**Homo sapiens LMO7 (LIM domain only protein 7) (entries 1 to 283 of 1135)**

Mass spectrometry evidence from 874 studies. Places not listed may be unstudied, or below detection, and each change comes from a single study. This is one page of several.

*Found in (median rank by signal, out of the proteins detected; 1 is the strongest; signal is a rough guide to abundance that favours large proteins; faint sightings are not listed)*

- osteoblasts; no. 19 of 7100 (1 study)
- HFFF2 cells; no. 51 of 6700 (1 study)
- fibroblasts (Homo sapiens with Murine respirovirus); no. 57 of 7300 (1 study)
- NCM460 cells; no. 30 of 1300 (1 study)
- HFFF-TERT fibroblasts; no. 71 of 6900 (2 studies, 56 to 86)
- HFFF-TERT fibroblasts (Homo sapiens with Vaccinia virus); no. 77 of 6900 (2 studies, 58 to 96)
- valve interstitial cells; no. 100 of 7600 (1 study)
- RERF-LC-KJ cells; no. 69 of 3300 (1 study)
- mesangial cells; no. 100 of 6800 (1 study)
- MEL202 R625G-DEG cells; no. 120 of 7900 (1 study)
- Tig120 fibroblasts; no. 86 of 3500 (1 study)
- kidney tubular epithelial cells; no. 150 of 9200 (1 study)
- fibroblasts (Homo sapiens with Human betaherpesvirus 5); no. 140 of 6900 (1 study)
- Hs 578T cells; no. 130 of 5600 (2 studies, 100 to 150)
- TIG-3 cells; no. 150 of 6700 (1 study)
- LM2 cells; no. 180 of 7400 (1 study)
- myoblasts (Homo sapiens with Zika virus); no. 130 of 3300 (1 study)
- ABC-1 cells; no. 140 of 3300 (1 study)
- osteosarcoma cells; no. 200 of 7100 (1 study)
- meibomian gland carcinoma cells; no. 150 of 3800 (1 study)
- HCA2 fibroblasts; no. 110 of 2000 (1 study)
- giant cell tumor of bone cells; no. 220 of 7000 (1 study)
- 1BR3-hTERT cells; no. 230 of 7400 (1 study)
- bone marrow mesenchymal stem cells; no. 200 of 5500 (2 studies, 100 to 310)
- synovial fibroblasts; no. 180 of 4100 (2 studies, 130 to 220)
- bone marrow mesenchymal stromal cells; no. 200 of 4800 (2 studies, 93 to 310)
- astrocytes (Homo sapiens with Severe acute respiratory syndrome coronavirus 2); no. 220 of 5600 (1 study)
- hTERT RPE-1 cells; no. 250 of 7100 (3 studies, 37 to 650)
- HFF-1 cells (Homo sapiens with Human betaherpesvirus 5); no. 210 of 5100 (1 study)
- HFFF-TERT fibroblasts (Homo sapiens with Human betaherpesvirus 5); no. 260 of 7000 (2 studies, 150 to 360)
- astrocytes (Homo sapiens with Human immunodeficiency virus 1 with Severe acute respiratory syndrome coronavirus 2); no. 230 of 5600 (1 study)
- luminal progenitor cells; no. 240 of 5800 (1 study)
- dental pulp stem cells; no. 210 of 4400 (1 study)
- HLE-B3 cells; no. 220 of 4600 (1 study)
- epithelium overlying fibroblastic foci; no. 170 of 2500 (1 study)
- small airway; no. 180 of 2600 (1 study)
- fibroblasts; no. 300 of 5700 (6 studies, 58 to 1100)
- honeycomb cyst airway; no. 240 of 3500 (1 study)
- 1321N1 cells; no. 430 of 11000 (1 study)
- NCI-H1568 cells; no. 350 of 7200 (1 study)
- AC16 cells (Homo sapiens with Severe acute respiratory syndrome coronavirus 2); no. 280 of 4400 (1 study)
- BJ-5ta cells; no. 340 of 6400 (1 study)
- bronchial epithelial cells (Homo sapiens with Severe acute respiratory syndrome coronavirus 2); no. 320 of 5400 (1 study)
- alveoli; no. 160 of 1400 (1 study)
- GP2d cells; no. 340 of 6200 (1 study)
- HFFF2 cells (Homo sapiens with Human betaherpesvirus 5); no. 360 of 6800 (1 study)
- KM12L4a cells; no. 330 of 5600 (1 study)
- A549-ACE2 cells (Homo sapiens with Severe acute respiratory syndrome coronavirus 2); no. 350 of 6000 (2 studies, 240 to 450)
- mesenchymal stem cells; no. 330 of 4800 (4 studies, 74 to 1100)
- hepatic stellate cells; no. 380 of 6400 (1 study)
- glomerulus; no. 210 of 1800 (5 studies, 130 to 1000)
- bronchial epithelial cells (Homo sapiens with Severe acute respiratory syndrome-related coronavirus); no. 370 of 5400 (1 study)
- A549-ACE2 cells; no. 390 of 6000 (2 studies, 270 to 510)
- MRC-5 cells; no. 300 of 3500 (1 study)
- Huh7 cells (Homo sapiens with SARS coronavirus); no. 420 of 6500 (1 study)
- uterine fluid; no. 260 of 2400 (1 study)
- skin fibroblasts; no. 330 of 3800 (9 studies, middle half 180 to 600)
- WI-38 cells; no. 270 of 2500 (1 study)
- LS180 cells; no. 560 of 11000 (1 study)
- trophectoderm stem cells; no. 300 of 3000 (1 study)
- RPE1 cells; no. 340 of 3800 (4 studies, 280 to 440)
- A549-hACE2 cells (Homo sapiens with Severe acute respiratory syndrome coronavirus 2); no. 460 of 6700 (1 study)
- A549-hACE2 cells; no. 460 of 6700 (1 study)
- CHME3 cells; no. 350 of 3800 (1 study)
- A549 cells (Homo sapiens with Simian adenovirus Y25 with Severe acute respiratory syndrome coronavirus 2); no. 460 of 6400 (1 study)
- HFFF-TERT fibroblasts (Homo sapiens with human cytomegalovirus); no. 450 of 5800 (1 study)
- SNU-C5 cells (Homo sapiens with Escherichia coli); no. 580 of 9100 (1 study)
- SNU-C5 cells; no. 560 of 8000 (1 study)
- HFF-1 cells; no. 440 of 4700 (4 studies, 130 to 910)
- A549-ACE2 cells (Homo sapiens with Severe acute respiratory syndrome-related coronavirus); no. 480 of 5700 (1 study)
- Caco-2 cells (Homo sapiens with Severe acute respiratory syndrome coronavirus 2); no. 460 of 5100 (4 studies, 140 to 510)
- enteroids; no. 530 of 6300 (1 study)
- renal proximal tubular epithelial cells; no. 580 of 7500 (1 study)
- SK-N-SH cells (Homo sapiens with West Nile virus); no. 380 of 3200 (1 study)
- HFF-1 cells (Homo sapiens with Monkeypox virus); no. 380 of 3000 (1 study)
- fibroblasts (Homo sapiens with human cytomegalovirus); no. 560 of 6600 (1 study)
- OCI-Ly1 cells; no. 610 of 7900 (1 study)
- urothelial cells (Homo sapiens with BK polyomavirus); no. 600 of 7500 (1 study)
- kidney tubulointerstitium; no. 570 of 6800 (1 study)
- PC-3 cells; no. 570 of 6600 (8 studies, middle half 300 to 1200)
- renal proximal tubular epithelial cells (Homo sapiens with BK polyomavirus); no. 600 of 7500 (1 study)
- lung airway cells; no. 270 of 1500 (1 study)
- bone marrow stromal stem cells; no. 430 of 3700 (1 study)
- aortic smooth muscle cells; no. 520 of 5300 (1 study)
- Caco-2 cells; no. 520 of 5200 (5 studies, 310 to 1200)
- small intestine epithelium; no. 210 of 890 (1 study)
- Huh7 cells (Homo sapiens with Severe acute respiratory syndrome coronavirus 2); no. 550 of 5900 (2 studies, 390 to 720)
- SW48 cells; no. 420 of 3400 (1 study)
- urothelial cells; no. 630 of 7500 (1 study)
- AsPC-1 cells; no. 460 of 4000 (3 studies, 320 to 720)
- A-498 cells; no. 640 of 7400 (1 study)
- dermal fibroblasts; no. 540 of 5300 (10 studies, middle half 190 to 650)
- LM3 cells; no. 540 of 5300 (1 study)
- bone marrow mesenchymal progenitor cells; no. 440 of 3500 (1 study)
- cancer cell lines; no. 610 of 6600 (1 study)
- Huh7 cells (Homo sapiens with MERS coronavirus); no. 630 of 6900 (1 study)
- SK-N-SH cells (Homo sapiens with Japanese encephalitis virus); no. 430 of 3200 (1 study)
- gastric cancer cell lines; no. 670 of 7500 (1 study)
- foreskin fibroblasts; no. 420 of 3000 (3 studies, 41 to 1300)
- SK-N-SH cells; no. 450 of 3300 (1 study)
- myoblasts; no. 410 of 2700 (2 studies, 140 to 680)
- glomeruli; no. 320 of 1600 (3 studies, 140 to 800)
- cancer-associated fibroblasts; no. 650 of 6700 (2 studies, 160 to 1100)
- metastatic pancreatic ductal adenocarcinoma tumor; no. 660 of 7000 (1 study)
- SU.86.86 cells; no. 720 of 7900 (1 study)
- RC-K8 cells; no. 720 of 7800 (1 study)
- HSMM-C3 cells; no. 520 of 4100 (1 study)
- MD55A3 cells; no. 720 of 7700 (1 study)
- alveolar type 2 epithelial cells; no. 420 of 2600 (1 study)
- amnion; no. 380 of 2100 (1 study)
- JJN-3 cells; no. 770 of 8400 (1 study)
- pancreatic tumor epithelium; no. 470 of 3200 (1 study)
- C-28/I2 cells; no. 520 of 3800 (1 study)
- HPAC cells; no. 420 of 2400 (3 studies, 130 to 490)
- lung; no. 480 of 3100 (9 studies, middle half 370 to 730)
- nasal epithelium ALI culture; no. 570 of 4300 (1 study)
- BT12 cells; no. 420 of 2400 (1 study)
- nasal epithelium ALI culture (Homo sapiens with Severe acute respiratory syndrome coronavirus 2); no. 590 of 4300 (1 study)
- heart left ventricle; no. 500 of 3100 (5 studies, 190 to 1300)
- adipose-derived stem cells; no. 510 of 3100 (1 study)
- bronchial epithelial cells; no. 620 of 4600 (2 studies, 510 to 730)
- HPAF-II cells; no. 480 of 2700 (3 studies, 320 to 610)
- SK-N-SH cells (Homo sapiens with Severe acute respiratory syndrome coronavirus 2); no. 640 of 4600 (1 study)
- testicular peritubular cells; no. 480 of 2600 (2 studies, 360 to 600)
- esophagus; no. 500 of 2800 (6 studies, 180 to 1300)
- BJ fibroblasts; no. 470 of 2500 (1 study)
- metastatic tumor; no. 440 of 2100 (1 study)
- Huh7 cells; no. 790 of 6500 (12 studies, middle half 420 to 1200)
- SW620 cells; no. 700 of 5000 (6 studies, 360 to 1400)
- left atrial appendage; no. 460 of 2200 (1 study)
- SCC13 cells; no. 660 of 4400 (1 study)
- myotubes; no. 500 of 2500 (3 studies, 450 to 740)
- intestinal organoid monolayers (Homo sapiens with microbial community); no. 800 of 6300 (1 study)
- pancreatic neuroendocrine neoplasm; no. 840 of 7000 (1 study)
- H441 cells; no. 870 of 7600 (3 studies, 240 to 1700)
- cardiac fibroblasts; no. 580 of 3200 (2 studies, 550 to 610)
- intestinal epithelial cell monolayers; no. 770 of 5500 (1 study)
- astrocytes; no. 660 of 4000 (3 studies, 200 to 1900)
- nasal secretions; no. 390 of 1400 (1 study)
- interventricular septum; no. 780 of 5400 (1 study)
- SW1463 cells; no. 980 of 8600 (1 study)
- SW480 and SW620 cells; no. 640 of 3700 (1 study)
- skeletal muscle myotubes; no. 630 of 3400 (2 studies, 100 to 1200)
- Hep3B2.1-7 cells; no. 880 of 6600 (1 study)
- cervix; no. 230 of 460 (1 study)
- bladder cancer cell lines; no. 760 of 4900 (1 study)
- BxPC-3 cells; no. 630 of 3300 (3 studies, 620 to 750)
- colorectal cancer organoids; no. 860 of 6200 (3 studies, 180 to 1600)
- T24 cells; no. 830 of 5700 (3 studies, 760 to 2000)
- WM239A cells; no. 930 of 7200 (1 study)
- HT-29 cells; no. 990 of 8000 (4 studies, 58 to 2300)
- LPS141 cells; no. 910 of 6600 (1 study)
- liver spheroids; no. 880 of 5900 (1 study)
- Capan-2 cells; no. 560 of 2400 (3 studies, 440 to 1200)
- iPSC-derived cardiomyocytes; no. 780 of 4600 (6 studies, 170 to 3500)
- KBM-7 cells; no. 1000 of 7500 (1 study)
- fibroblastic foci; no. 600 of 2700 (1 study)
- SW1990 cells; no. 980 of 7000 (1 study)
- ileal surface epithelium; no. 380 of 1100 (1 study)
- HaCaT cells (Homo sapiens with Human alphaherpesvirus 1); no. 890 of 5800 (1 study)
- LS174T cells; no. 820 of 4700 (2 studies, 750 to 890)
- iPSC-derived cardioids; no. 800 of 4600 (1 study)
- glioblastoma cells; no. 1100 of 8700 (2 studies, 660 to 1600)
- ileum; no. 720 of 3500 (1 study)
- colon goblet cells; no. 1000 of 6800 (1 study)
- pancreatic ductal adenocarcinoma xenograft (Homo sapiens with Mus musculus); no. 660 of 2800 (1 study)
- HT-1080 cells; no. 990 of 6200 (4 studies, 280 to 2000)
- left ventricle; no. 900 of 5000 (5 studies, 770 to 2300)
- kidney tubules; no. 900 of 5000 (1 study)
- pancreatic islets; no. 880 of 4700 (3 studies, 790 to 2200)
- cardiac organoids; no. 930 of 5200 (2 studies, 870 to 1000)
- Calu-3 cells; no. 1100 of 7400 (2 studies, 480 to 1700)
- NCI-H292 cells; no. 1000 of 6000 (1 study)
- SNU-423 cells; no. 1100 of 6600 (1 study)
- tumor; no. 1000 of 6200 (1 study)
- CFPAC-1 cells; no. 620 of 2200 (2 studies, 540 to 700)
- vagina (microbial community with Homo sapiens); no. 300 of 520 (1 study)
- SK-MEL-28 cells; no. 1400 of 11000 (1 study)
- prefrontal cortex; no. 1300 of 8500 (1 study)
- intestine; no. 650 of 2200 (1 study)
- Ishikawa cells; no. 1000 of 5400 (2 studies, 770 to 1300)
- KM12 cells; no. 1000 of 5500 (2 studies, 840 to 1200)
- SUIT-2 cells; no. 720 of 2500 (1 study)
- entorhinal cortex; no. 1000 of 4800 (1 study)
- Calu-3 cells (Homo sapiens with Severe acute respiratory syndrome coronavirus 2); no. 1200 of 7400 (4 studies, 480 to 2400)
- endometrial organoids; no. 470 of 1100 (1 study)
- breast cell lines; no. 710 of 2300 (1 study)
- pancreatic tumor; no. 1000 of 5100 (4 studies, 870 to 1400)
- perirhinal cortex; no. 1000 of 4900 (1 study)
- nasal mucosa; no. 930 of 4000 (1 study)
- IMR-90 cells; no. 1300 of 7500 (1 study)
- BT-20 cells; no. 1400 of 8100 (1 study)
- N/TERT-1 keratinocytes; no. 1200 of 6900 (1 study)
- DU145 cells; no. 1200 of 6200 (2 studies, 830 to 1500)
- PANC-1 and stellate cell co-culture; no. 710 of 2200 (1 study)
- TT cells; no. 1400 of 8100 (1 study)
- HPNE cells; no. 1100 of 4900 (1 study)
- MDA-MB-231 cells; no. 1100 of 4300 (34 studies, middle half 490 to 1600)
- MKN45 cells; no. 810 of 2400 (1 study)
- esophageal epithelium; no. 820 of 2500 (1 study)
- HepAD38 cells; no. 1100 of 4400 (1 study)
- terminal ileum; no. 650 of 1500 (1 study)
- podocytes; no. 900 of 2900 (1 study)
- low-grade serous ovarian carcinoma cell lines; no. 1200 of 5500 (1 study)
- KYSE-270 cells; no. 1500 of 8300 (1 study)
- 22Rv1 cells; no. 1200 of 5100 (3 studies, 290 to 2200)
- olfactory neuroepithelial cells; no. 920 of 2900 (1 study)
- SiHa cells (Homo sapiens with Human papillomavirus type 16); no. 1100 of 3900 (1 study)
- myocardium; no. 920 of 2800 (1 study)
- cultured breast cell line; no. 1500 of 6900 (1 study)
- A549 cells (Homo sapiens with Severe acute respiratory syndrome coronavirus 2); no. 1100 of 4100 (4 studies, 610 to 1700)
- PC-3 and PC-3M cells; no. 900 of 2600 (1 study)
- RH36 cells; no. 1100 of 4300 (1 study)
- heart; no. 1000 of 3500 (4 studies, 450 to 1900)
- T-REx-293 cells; no. 1700 of 8900 (1 study)
- tear fluid; no. 1000 of 3100 (4 studies, 850 to 1600)
- exocrine pancreas parenchyma; no. 1400 of 5900 (1 study)
- VL-17A cells; no. 1400 of 6100 (1 study)
- HFF cells infected with parasites (Toxoplasma gondii with Homo sapiens); no. 1200 of 4000 (1 study)
- epidermis; no. 830 of 2100 (2 studies, 510 to 1100)
- prostate cancer cells; no. 1500 of 7100 (3 studies, 830 to 3400)
- primary hepatocytes; no. 1300 of 5400 (2 studies, 550 to 2100)
- BT-549 cells; no. 1500 of 7000 (3 studies, 480 to 2600)
- pericytes (Homo sapiens with Severe acute respiratory syndrome coronavirus 2); no. 1500 of 6500 (1 study)
- cholangiocytes; no. 1600 of 7500 (1 study)
- EGI-1 cells; no. 1400 of 5800 (1 study)
- lung tumor; no. 1300 of 4700 (5 studies, 790 to 1400)
- Hs 766T cells; no. 920 of 2400 (2 studies, 750 to 1100)
- 293T cells; no. 1600 of 7600 (1 study)
- right atrium; no. 1400 of 5200 (2 studies, 620 to 2100)
- HepG2 cells; no. 1500 of 6000 (20 studies, middle half 1100 to 2200)
- HaCaT cells; no. 1300 of 4900 (6 studies, 940 to 3500)
- D283 Med cells; no. 1800 of 9600 (1 study)
- pericytes (Homo sapiens with Human immunodeficiency virus 1 with Severe acute respiratory syndrome coronavirus 2); no. 1500 of 6500 (1 study)
- A549 cells; no. 1500 of 6300 (25 studies, middle half 1000 to 1900)
- liver metastasis; no. 1600 of 7000 (1 study)
- skeletal muscle; no. 990 of 2700 (11 studies, middle half 870 to 1400)
- saliva; no. 660 of 1200 (1 study)
- 293T cells (Homo sapiens with Severe acute respiratory syndrome coronavirus 2); no. 1700 of 7600 (1 study)
- pancreatic duct-like organoids; no. 1400 of 5200 (2 studies, 920 to 1800)
- hTERT-BJ-5ta fibroblasts; no. 920 of 2300 (1 study)
- ARPE-19 cells; no. 1600 of 6600 (2 studies, 330 to 2800)
- A549 cells (Homo sapiens with Human adenovirus C serotype 5); no. 1500 of 5600 (1 study)
- jejunal enterocytes; no. 1500 of 6200 (1 study)
- melanoma cells; no. 1700 of 7400 (1 study)
- KM12SM cells; no. 1600 of 6700 (1 study)
- colon organoids; no. 1100 of 3300 (3 studies, 490 to 1300)
- lung alveoli; no. 810 of 1700 (1 study)
- left ventricle myocardium; no. 1000 of 2800 (1 study)
- oral squamous cell carcinoma; no. 1300 of 4600 (1 study)
- colorectal adenoma; no. 1400 of 5200 (2 studies, 1400 to 1500)
- bile duct; no. 1300 of 4600 (1 study)
- A549 cells (Homo sapiens with Influenza A virus); no. 1800 of 8600 (3 studies, 540 to 2600)
- MDA-MB-231-LM2 cells; no. 1500 of 5600 (1 study)
- KGN cells; no. 1300 of 4100 (3 studies, 1000 to 2000)
- dorsolateral prefrontal cortex; no. 1100 of 2800 (1 study)
- A549 cells (Homo sapiens with Influenza B virus); no. 1500 of 5300 (1 study)
- proximal tubular epithelial cells; no. 1600 of 6400 (1 study)
- AGS cells; no. 1500 of 5300 (3 studies, 970 to 1500)
- iPSC-derived cardiac cells; no. 1700 of 6800 (1 study)
- colon; no. 1400 of 4400 (5 studies, 740 to 2900)
- premotor cortex; no. 1200 of 3700 (1 study)
- HFE145 cells; no. 1000 of 2400 (1 study)
- pericytes; no. 1700 of 6500 (1 study)
- OECM-1 cells; no. 1700 of 6700 (1 study)
- ovarian tumor; no. 1800 of 7300 (3 studies, 1600 to 4900)
- thyroid; no. 920 of 1900 (1 study)
- HCCLM3 cells; no. 1600 of 5800 (1 study)
- iPSC-derived astrocytes; no. 1700 of 6800 (4 studies, 1700 to 3300)
- menstrual blood-derived mesenchymal stem cells; no. 760 of 1300 (1 study)
- sputum; no. 940 of 1900 (2 studies, 780 to 1100)
- maternal-fetal contact region; no. 740 of 1200 (1 study)
- kidney cortex; no. 1500 of 4600 (2 studies, 1300 to 1600)
- motor cortex; no. 1200 of 3000 (1 study)
- NCI-H929 cells; no. 2000 of 8500 (1 study)
- colorectal tumor; no. 1400 of 4000 (5 studies, 990 to 2700)
- skeletal muscle fibers; no. 1100 of 2400 (4 studies, 840 to 1300)
- lentoid bodies; no. 2000 of 8700 (1 study)
- T47D cells; no. 1700 of 5800 (2 studies, 1300 to 2100)
- BLM cells; no. 1900 of 7700 (1 study)
- patient-derived tumoroids; no. 1800 of 6600 (1 study)
- 3D bone model; no. 1300 of 3300 (1 study)
- NUGC-4 cells; no. 1100 of 2300 (1 study)